Title: GMPS, GMP synthase (glutamine-hydrolyzing), Equus caballus

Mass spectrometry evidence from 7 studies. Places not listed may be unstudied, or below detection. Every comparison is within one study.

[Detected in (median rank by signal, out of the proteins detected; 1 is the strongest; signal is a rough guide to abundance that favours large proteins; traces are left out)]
myofibroblasts	rank 630 of 3200 (1 study)
right ventricle	rank 800 of 4600 (1 study)
left ventricle	rank 970 of 3600 (2 studies, 700 to 1200)
right atrium	rank 1200 of 3900 (2 studies, 960 to 1300)
endometrium	rank 970 of 2000 (1 study)
left atrium	rank 1200 of 3100 (3 studies, 820 to 1300)
superficial digital flexor tendon	rank 1800 of 4600 (1 study)
common digital extensor tendon	rank 1700 of 3800 (1 study)
deep digital flexor tendon	rank 1800 of 3900 (1 study)
articular cartilage	rank 1600 of 3000 (1 study)